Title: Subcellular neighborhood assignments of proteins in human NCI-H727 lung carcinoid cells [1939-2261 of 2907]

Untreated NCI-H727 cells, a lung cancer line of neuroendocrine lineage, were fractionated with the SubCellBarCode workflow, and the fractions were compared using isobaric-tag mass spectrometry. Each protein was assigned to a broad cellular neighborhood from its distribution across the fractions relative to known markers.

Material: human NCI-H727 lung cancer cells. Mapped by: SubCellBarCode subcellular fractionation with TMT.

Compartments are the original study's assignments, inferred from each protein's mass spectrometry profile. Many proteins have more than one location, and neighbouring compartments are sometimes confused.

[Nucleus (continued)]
gene,note
OVOL2,
OXCT1,UniProt's location: mitochondrion
OXNAD1,
OXSM,UniProt's location: mitochondrion
P3H1,UniProt's location: endoplasmic reticulum and secreted
P4HA1,UniProt's location: endoplasmic reticulum
P4HA2,UniProt's location: endoplasmic reticulum
P4HB,UniProt's location: endoplasmic reticulum and melanosome
P4HTM,UniProt's location: endoplasmic reticulum
PABPC1L,UniProt's location: cytoplasm
PAEP,UniProt's location: secreted
PAF1,
PAK1IP1,
PALM,UniProt's location: cell membrane and cell projection
PAPD5,
PAPOLA,
PAPOLG,
PARP1,
PATZ1,
PAX9,
PAXBP1,
PAXIP1,
PBRM1,
PBX1,
PBX2,
PBX3,
PC,UniProt's location: mitochondrion
PCCA,UniProt's location: mitochondrion
PCCB,UniProt's location: mitochondrion
PCDH7,UniProt's location: cell membrane
PCF11,
PCGF1,
PCGF2,
PCGF5,
PCIF1,
PCSK1,UniProt's location: cytoplasmic vesicle and secretory vesicle
PDCD11,
PDCD7,
PDE1A,
PDIA3,UniProt's location: endoplasmic reticulum and melanosome
PDIA4,UniProt's location: endoplasmic reticulum and melanosome
PDIA5,UniProt's location: endoplasmic reticulum
PDIA6,UniProt's location: endoplasmic reticulum and cell membrane
PDLIM2,
PDP1,UniProt's location: mitochondrion
PDP2,UniProt's location: mitochondrion
PDPR,UniProt's location: mitochondrion
PDS5A,
PDS5B,
PDX1,
PELP1,
PGBD4,
PHAX,
PHC1,
PHF10,
PHF12,
PHF19,
PHF2,
PHF20,
PHF20L1,
PHF21A,
PHF21B,
PHF23,
PHF3,
PHF5A,
PHIP,
PIAS2,
PIF1,
PINX1,
PITRM1,UniProt's location: mitochondrion
PKNOX1,
PLOD2,UniProt's location: rough endoplasmic reticulum membrane
PLRG1,
PMF1,
PML,
PMPCA,UniProt's location: mitochondrion
PMPCB,UniProt's location: mitochondrion
PMS2,
PNISR,
PNN,
PNPT1,UniProt's location: cytoplasm and mitochondrion
POFUT1,UniProt's location: endoplasmic reticulum
POFUT2,UniProt's location: endoplasmic reticulum and Golgi
POGK,
POGLUT1,UniProt's location: endoplasmic reticulum
POGZ,
POLA1,
POLB,
POLD1,
POLD3,
POLDIP2,
POLDIP3,
POLG,UniProt's location: mitochondrion
POLK,
POLR1D,
POLR1E,
POLR3A,
POLR3B,
POLR3C,
POLR3D,
POLR3E,
POLR3F,
POLR3G,
POLR3GL,
POLR3H,
POLR3K,
POM121,
POM121C,
POP1,
POP4,
POP7,
POU2F1,
PPA2,UniProt's location: mitochondrion
PPHLN1,
PPIB,UniProt's location: virion and endoplasmic reticulum
PPIC,UniProt's location: cytoplasm
PPIE,
PPIF,UniProt's location: mitochondrion
PPIG,
PPIL2,
PPIL4,
PPM1D,
PPP1R10,
PPP1R18,UniProt's location: cytoplasm and cytoskeleton
PPP1R26,
PPP1R8,
PPP4R2,
PPP4R3A,
PPP4R3B,
PPT1,UniProt's location: lysosome and secreted
PQBP1,
PRCC,
PRCP,UniProt's location: lysosome
PRDM10,
PRDM11,
PRDM15,
PRDM2,
PRELID3B,
PRKCSH,UniProt's location: endoplasmic reticulum
PRKDC,
PRKRA,UniProt's location: cytoplasm and perinuclear region
PRMT6,
PRPF18,
PRPF19,
PRPF3,
PRPF31,
PRPF38A,
PRPF38B,
PRPF39,
PRPF4,
PRPF40A,
PRPF40B,
PRPF6,
PRPF8,
PRR12,
PRR14L,
PRR3,
PRR5-ARHGAP8,
PRRC2A,
PRRC2B,
PRSS2,UniProt's location: secreted and extracellular space
PRSS22,UniProt's location: secreted
PRTG,UniProt's location: membrane
PRUNE2,UniProt's location: cytoplasm
PSD,UniProt's location: cell membrane and cell projection
PSG9,UniProt's location: secreted
PSIP1,
PSMB11,
PSMC3IP,
PSME3,
PSPC1,
PTBP2,
PTHLH,
PTRH1,
PUF60,
PUM2,UniProt's location: cytoplasm and cytoplasmic granule
PURB,
PUS1,
PUS7,
PWP1,
PWWP2A,
PWWP2B,
PYGO2,
QKI,
QPCT,UniProt's location: secreted
QRICH1,
QSER1,
RAB11FIP3,UniProt's location: endosome membrane and recycling endosome membrane
RAB11FIP4,UniProt's location: endosome and cytoplasm
RAB40B,UniProt's location: cell membrane and cytoplasm
RACK1,
RAD18,
RAD21,
RAD50,
RAD52,
RAD54L2,
RAI1,
RALY,
RANBP2,
RASA3,UniProt's location: cell membrane
RASSF9,UniProt's location: endosome
RBBP5,
RBBP6,
RBBP8,
RBBP8NL,
RBFOX2,
RBM10,
RBM12,
RBM12B,
RBM15B,
RBM17,
RBM18,
RBM19,
RBM20,
RBM22,
RBM25,
RBM26,
RBM27,
RBM28,
RBM3,
RBM33,
RBM34,
RBM39,
RBM42,
RBM45,
RBM47,
RBM5,
RBM6,
RBM7,
RBMS2,
RBMX,
RBMX2,
RBPJ,
RBSN,UniProt's location: cell membrane and early endosome membrane
RCC1L,UniProt's location: mitochondrion
RCL1,
RCN1,UniProt's location: endoplasmic reticulum
RCOR1,
RCOR2,
RCOR3,
RECQL,
RECQL5,
REG4,UniProt's location: secreted
RERE,
REST,
REXO1,
REXO4,
RFLNA,UniProt's location: cytoplasm and cytoskeleton
RFX1,
RFX3,
RFX7,
RFXAP,
RGS3,
RHBDL2,UniProt's location: cell membrane
RIF1,
RIOX2,
RMDN1,UniProt's location: cytoplasm and cytoskeleton
RNASEH1,UniProt's location: cytoplasm
RNASEH2B,
RNASET2,UniProt's location: secreted and lysosome
RNF168,
RNF169,
RNF20,
RNF220,
RNF40,
RNMT,
RNPC3,
RNPS1,
ROS1,UniProt's location: cell membrane
RP9,
RPA1,
RPF1,
RPF2,
RPL10,UniProt's location: cytoplasm
RPL10A,UniProt's location: cytoplasm
RPL11,
RPL12,UniProt's location: cytoplasm
RPL13,UniProt's location: cytoplasm
RPL13A,UniProt's location: cytoplasm
RPL14,UniProt's location: cytoplasm
RPL15,UniProt's location: cytoplasm
RPL18,UniProt's location: cytoplasm and cytosol
RPL18A,UniProt's location: cytoplasm
RPL19,UniProt's location: cytoplasm
RPL21,UniProt's location: cytoplasm and cytosol
RPL22,UniProt's location: cytoplasm
RPL23A,
RPL24,UniProt's location: cytoplasm
RPL26,UniProt's location: cytoplasm
RPL27,UniProt's location: cytoplasm and cytosol
RPL27A,UniProt's location: cytoplasm
RPL28,UniProt's location: cytoplasm
RPL29,UniProt's location: cytoplasm
RPL3,
RPL30,UniProt's location: cytoplasm
RPL31,UniProt's location: cytoplasm
RPL32,UniProt's location: cytoplasm
RPL34,UniProt's location: cytoplasm and cytosol
RPL35,UniProt's location: cytoplasm
RPL35A,UniProt's location: cytoplasm
RPL37,UniProt's location: cytoplasm
RPL37A,UniProt's location: cytoplasm
RPL3L,
RPL4,UniProt's location: cytoplasm
RPL5,
RPL6,UniProt's location: cytoplasm and cytosol
RPL7,UniProt's location: cytoplasm
RPL7A,UniProt's location: cytoplasm
RPL7L1,
RPL8,UniProt's location: cytoplasm
RPL9,
RPLP1,
RPLP2,
RPP14,
RPP25,
RPP30,
RPRD1A,
RPRD1B,
RPS10,
RPS11,
RPS12,
RPS13,
RPS14,